# LSM12 – LSM12 homolog in Sus scrofa

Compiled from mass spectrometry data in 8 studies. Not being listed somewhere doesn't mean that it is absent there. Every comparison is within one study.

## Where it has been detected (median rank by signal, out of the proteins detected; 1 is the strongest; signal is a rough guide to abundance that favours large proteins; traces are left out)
  pancreas: no. 1600 of 6500 (2 studies, 1100 to 2100)
  pancreatic ductal organoids: no. 2600 of 8300 (1 study)
  lung: no. 2300 of 6100 (1 study)
  longissimus dorsi muscle: no. 2900 of 5100 (1 study)
  pituitary gland: no. 3700 of 6400 (1 study)
  cerebral cortex: no. 3100 of 4600 (1 study)
  anterior pituitary cells: no. 3700 of 6400 (1 study)